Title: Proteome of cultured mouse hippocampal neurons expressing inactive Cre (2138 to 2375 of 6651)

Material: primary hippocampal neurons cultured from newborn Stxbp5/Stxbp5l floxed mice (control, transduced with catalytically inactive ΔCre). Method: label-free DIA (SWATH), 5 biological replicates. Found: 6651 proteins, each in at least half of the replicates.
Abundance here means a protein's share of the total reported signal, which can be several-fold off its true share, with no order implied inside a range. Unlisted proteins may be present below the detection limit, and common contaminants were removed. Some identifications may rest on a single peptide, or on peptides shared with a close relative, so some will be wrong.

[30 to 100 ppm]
• Palmitoyl-protein thioesterase ABHD10, mitochondrial (Abhd10)
• Golgi resident protein GCP60 (Acbd3)
• Long-chain-fatty-acid--CoA ligase 4 (Acsl4)
• Disintegrin and metalloproteinase domain-containing protein 23 (Adam23)
• Arf-GAP domain and FG repeat-containing protein 1 (Agfg1)
• 1-acyl-sn-glycerol-3-phosphate acyltransferase delta (Agpat4)
• RAC-alpha serine/threonine-protein kinase (Akt1/Akt2/Akt3)
• RAC-gamma serine/threonine-protein kinase (Akt3)
• AP-1 complex subunit sigma-1A (Ap1s1)
• Aquaporin-4 (Aqp4)
• Rho guanine nucleotide exchange factor 12 (Arhgef12)
• Rho guanine nucleotide exchange factor 7 (Arhgef7)
• Actin-related protein 2/3 complex subunit 1B (Arpc1b)
• Adipocyte-related X-chromosome expressed sequence 1 (Arxes1/Arxes2)
• Arf-GAP with SH3 domain, ANK repeat and PH domain-containing protein 2 (Asap2)
• Aspartyl/asparaginyl beta-hydroxylase (Asph)
• Renin receptor (Atp6ap2)
• Ataxin-2 (Atxn2)
• Late secretory pathway protein AVL9 homolog (Avl9)
• BAG family molecular chaperone regulator 2 (Bag2)
• B-cell receptor-associated protein 31 (Bcap31)
• Bcl-2-like protein 13 (Bcl2l13)
• Serine/threonine-protein kinase BRSK1 (Brsk1)
• Protein bassoon (Bsn)
• Voltage-dependent L-type calcium channel subunit beta-2 (Cacnb2/Cacnb4/Cacnb1)
• Voltage-dependent L-type calcium channel subunit beta-3 (Cacnb3)
• Guided entry of tail-anchored proteins factor CAMLG (Camlg)
• Calpain-1 catalytic subunit (Capn1)
• Carbonyl reductase [NADPH] 3 (Cbr3)
• Coiled-coil domain-containing protein 22 (Ccdc22)
• CD63 antigen (Cd63)
• Cell division cycle protein 23 homolog (Cdc23)
• Cyclin-dependent kinase 16 (Cdk16/Cdk17)
• Centrosomal protein of 170 kDa protein B (Cep170b)
• Charged multivesicular body protein 2b (Chmp2b)
• ATP-dependent Clp protease proteolytic subunit, mitochondrial (Clpp)
• Clustered mitochondria protein homolog (Cluh)
• UMP-CMP kinase 2, mitochondrial (Cmpk2)
• COMM domain-containing protein 2 (Commd2)
• COMM domain-containing protein 3 (Commd3)
• Copine-6 (Cpne6)
• Copine-7 (Cpne7)
• Cleavage and polyadenylation specificity factor subunit 6 (Cpsf6)
• Protein disulfide isomerase Creld1 (Creld1)
• Lambda-crystallin homolog (Cryl1)
• Casein kinase I isoform alpha (Csnk1a1)
• Cystatin-B (Cstb)
• Cullin-1 (Cul1)
• DCN1-like protein 1 (Dcun1d1)
• Nucleolar RNA helicase 2 (Ddx21)
• ATP-dependent RNA helicase DDX42 (Ddx42)
• Probable ATP-dependent RNA helicase DDX46 (Ddx46)
• DENN domain-containing protein 10 (Dennd10)
• Density-regulated protein (Denr)
• Diacylglycerol kinase alpha (Dgka)
• Diacylglycerol kinase epsilon (Dgke)
• D-glutamate cyclase, mitochondrial (Dglucy)
• Dihydroorotate dehydrogenase (quinone), mitochondrial (Dhodh)
• Dehydrogenase/reductase SDR family member 7 (Dhrs7)
• Disco-interacting protein 2 homolog A (Dip2a)
• Disks large homolog 3 (Dlg3)
• DnaJ homolog subfamily C member 10 (Dnajc10)
• Dipeptidyl peptidase 8 (Dpp8)
• Protein Dr1 (Dr1)
• EH domain-containing protein 2 (Ehd2/Ehd1)
• Translation initiation factor eIF2B subunit delta (Eif2b4)
• Protein phosphatase 1 regulatory subunit 29 (Elfn2)
• Elongator complex protein 2 (Elp2)
• Endoplasmic reticulum membrane protein complex subunit 7 (Emc7)
• Emerin (Emd)
• Ephrin type-A receptor 4 (Epha4)
• Epsin-1 (Epn1)
• Epidermal growth factor receptor kinase substrate 8 (Eps8)
• Ergosterol biosynthetic protein 28 homolog (Erg28)
• Nuclease EXOG, mitochondrial (Exog)
• Oxaloacetate tautomerase Fahd2a, mitochondrial (Fahd2a)
• Soluble lamin-associated protein of 75 kDa (Fam169a)
• F-box only protein 22 (Fbxo22)
• Elongation factor G, mitochondrial (Gfm1)
• Glutamine--fructose-6-phosphate aminotransferase [isomerizing] 1 (Gfpt1)
• ADP-ribosylation factor-binding protein GGA1 (Gga1)
• Gamma-glutamylcyclotransferase (Ggct)
• Glutathione hydrolase 7 (Ggt7)
• Gap junction alpha-1 protein (Gja1)
• Glucosamine-6-phosphate deaminase 2 (Gnpda2)
• Glutamate receptor-interacting protein 1 (Grip1)
• Maleylacetoacetate isomerase (Gstz1)
• Hydroxyacylglutathione hydrolase, mitochondrial (Hagh)
• HECT and RLD domain-containing E3 ubiquitin protein ligase family member 1 (Herc1)
• Probable E3 ubiquitin-protein ligase HERC4 (Herc4)
• Beta-hexosaminidase subunit beta (Hexb)
• Adenosine 5'-monophosphoramidase HINT2 (Hint2)
• Signal peptide peptidase (Hm13)
• Hydroxymethylglutaryl-CoA lyase, mitochondrial (Hmgcl)
• Heterogeneous nuclear ribonucleoprotein U-like protein 1 (Hnrnpul1)
• HCLS1-binding protein 3 (Hs1bp3)
• Isoleucine--tRNA ligase, mitochondrial (Iars2)
• IgLON family member 5 (Iglon5)
• Scaffold protein ILK (Ilk)
• Ras GTPase-activating-like protein IQGAP2 (Iqgap2/Iqgap1)
• ATP-sensitive inward rectifier potassium channel 10 (Kcnj10)
• Kinesin-like protein KIF16B (Kif16b)
• Kinesin-like protein KIF21A (Kif21a)
• GTPase KRas (Kras)
• Kinectin (Ktn1)
• Ragulator complex protein LAMTOR2 (Lamtor2)
• Ragulator complex protein LAMTOR3 (Lamtor3)
• LETM1 domain-containing protein 1 (Letmd1)
• LIM and calponin homology domains-containing protein 1 (Limch1)
• Leucine zipper transcription factor-like protein 1 (Lztfl1)
• Microtubule-actin cross-linking factor 1, isoforms 1/2/3/4 (Macf1)
• Melanoma-associated antigen D1 (Maged1)
• Dual specificity mitogen-activated protein kinase kinase 6 (Map2k6)
• Mitogen-activated protein kinase 15 (Mapk15)
• Methyl-CpG-binding protein 2 (Mecp2)
• Membrane protein MLC1 (Mlc1)
• Monocyte to macrophage differentiation factor 2 (Mmd2)
• 55 kDa erythrocyte membrane protein (Mpp1)
• Myosin phosphatase Rho-interacting protein (Mprip)
• Large ribosomal subunit protein mL45 (Mrpl45)
• Metastasis-associated protein MTA2 (Mta2)
• NADH-ubiquinone oxidoreductase chain 5 (Mtnd5)
• Myb-binding protein 1A (Mybbp1a)
• N-alpha-acetyltransferase 35, NatC auxiliary subunit (Naa35)
• NEDD8-activating enzyme E1 regulatory subunit (Nae1)
• Nicotinate phosphoribosyltransferase (Naprt)
• Neurobeachin (Nbea)
• Neurocan core protein (Ncan)
• Neutral cholesterol ester hydrolase 1 (Nceh1)
• Nuclear receptor coactivator 7 (Ncoa7)
• Nuclear distribution protein nudE homolog 1 (Nde1/Ndel1)
• Adaptin ear-binding coat-associated protein 2 (Necap2)
• Nectin-1 (Nectin1)
• Ubiquitin-like protein NEDD8 (Nedd8)
• Protein kinase C-binding protein NELL2 (Nell2)
• Nucleoside diphosphate kinase 3 (Nme3)
• NudC domain-containing protein 3 (Nudcd3)
• Diphosphoinositol polyphosphate phosphohydrolase 2 (Nudt4)
• Nucleoporin NUP35 (Nup35)
• Transket_pyr domain-containing protein (Ogdhl)
• Oligodendrocyte-myelin glycoprotein (Omg)
• Protein-arginine deiminase type-2 (Padi2)
• PALM2-AKAP2 fusion protein (Pakap)
• Protein PALS1 (Pals1)
• Proliferating cell nuclear antigen (Pcna)
• 28 kDa heat- and acid-stable phosphoprotein (Pdap1)
• Retinal rod rhodopsin-sensitive cGMP 3',5'-cyclic phosphodiesterase subunit delta (Pde6d)
• [Pyruvate dehydrogenase (acetyl-transferring)] kinase isozyme 3, mitochondrial (Pdk3)
• Phosphoribosylformylglycinamidine synthase (Pfas)
• Prefoldin subunit 1 (Pfdn1)
• PHD finger protein 24 (Phf24)
• PITH domain-containing protein 1 (Pithd1)
• Cytoplasmic phosphatidylinositol transfer protein 1 (Pitpnc1)
• Membrane-associated phosphatidylinositol transfer protein 1 (Pitpnm1)
• Plakophilin-4 (Pkp4)
• Plectin (Plec)
• Phospholipid phosphatase-related protein type 3 (Plppr3)
• Plexin domain-containing protein 2 (Plxdc2)
• Polymerase delta-interacting protein 2 (Poldip2)
• Protein O-linked-mannose beta-1,4-N-acetylglucosaminyltransferase 2 (Pomgnt2)
• Inorganic pyrophosphatase 2, mitochondrial (Ppa2)
• Peptidyl-prolyl cis-trans isomerase-like 1 (Ppil1)
• Prolyl endopeptidase-like (Prepl)
• Interferon-inducible double-stranded RNA-dependent protein kinase activator A (Prkra)
• Pre-mRNA-processing factor 6 (Prpf6)
• Proline-rich transmembrane protein 1 (Prrt1)
• Proteasome inhibitor PI31 subunit (Psmf1)
• Proteasome assembly chaperone 1 (Psmg1)
• Inactive tyrosine-protein kinase 7 (Ptk7)
• Receptor-type tyrosine-protein phosphatase F (Ptprf)
• Receptor-type tyrosine-protein phosphatase gamma (Ptprg)
• Rab GTPase-activating protein 1 (Rabgap1)
• Rab-like protein 6 (Rabl6)
• Ras-related protein Ral-B (Ralb)
• RNA-binding protein 8A (Rbm8a)
• Receptor expression-enhancing protein 2 (Reep2)
• RAB11-binding protein RELCH (Relch)
• Regulator of G-protein signaling 20 (Rgs20)
• RING finger protein 214 (Rnf214)
• Large ribosomal subunit protein eL38 (Rpl38)
• Small ribosomal subunit protein eS17 (Rps17)
• RUN domain-containing protein 3A (Rundc3a)
• Stromal cell-derived factor 2 (Sdf2)
• Translocation protein SEC63 homolog (Sec63)
• Methanethiol oxidase (Selenbp1/Selenbp2)
• SERPINE1 mRNA-binding protein 1 (Serbp1)
• SERPIN domain-containing protein (Serpinb9)
• Histone-lysine N-methyltransferase SETD7 (Setd7)
• Small glutamine-rich tetratricopeptide repeat-containing protein beta (Sgtb)
• Superkiller complex protein 8 (Skic8)
• Solute carrier family 12 member 6 (Slc12a6/Slc12a4)
• Solute carrier family 22 member 17 (Slc22a17)
• Solute carrier family 2, facilitated glucose transporter member 1 (Slc2a1)
• Sodium/hydrogen exchanger 6 (Slc9a6)
• Sphingomyelin phosphodiesterase 2 (Smpd2)
• Sphingomyelin phosphodiesterase 3 (Smpd3)
• Protein-lysine N-trimethyltransferase SMYD5 (Smyd5)
• NHP2-like protein 1 (Snu13)
• Sorting nexin-17 (Snx17)
• Sorting nexin-30 (Snx30)
• Sorting nexin-5 (Snx5)
• Sortilin (Sort1)
• Spastin (Spast)
• Spectrin beta chain (Sptbn2)
• SRSF protein kinase 2 (Srpk2)
• Signal recognition particle receptor subunit alpha (Srpra)
• Serine/arginine-rich splicing factor 10 (Srsf10)
• FACT complex subunit SSRP1 (Ssrp1)
• STAM-binding protein (Stambp)
• Serine/threonine-protein kinase 24 (Stk24)
• STE20/SPS1-related proline-alanine-rich protein kinase (Stk39)
• Stomatin-like protein 2, mitochondrial (Stoml2)
• Syntaxin-8 (Stx8)
• Synaptic vesicle glycoprotein 2B (Sv2b)
• Tubulin-specific chaperone C (Tbcc)
• Tubulin-specific chaperone D (Tbcd)
• Transcription elongation regulator 1 (Tcerg1)
• Thrombospondin-1 (Thbs1)
• Mitochondrial import inner membrane translocase subunit Tim22 (Timm22)
• Talin-2 (Tln2)
• Transmembrane emp24 domain-containing protein 2 (Tmed2)
• Transmembrane protein 126A (Tmem126a)
• Transmembrane protein 19 (Tmem19)
• Target of Myb1 membrane trafficking protein (Tom1)
• Mitochondrial import receptor subunit TOM22 homolog (Tomm22)
• Trophoblast glycoprotein (Tpbg)
• Tubulin--tyrosine ligase (Ttl)
• Protein tweety homolog 3 (Ttyh3)
• Ubiquitin conjugation factor E4 A (Ube4a)
• Ubiquitin-like protein 4A (Ubl4a)
• Ubiquilin-1 (Ubqln1)
• E3 UFM1-protein ligase 1 (Ufl1)
• Protein unc-13 homolog A (Unc13a)
• Uroporphyrinogen decarboxylase (Urod)
• Ubiquitin carboxyl-terminal hydrolase 10 (Usp10)
• Vesicle-associated membrane protein 7 (Vamp7)
• Prefoldin subunit 3 (Vbp1)
• Exportin-T (Xpot)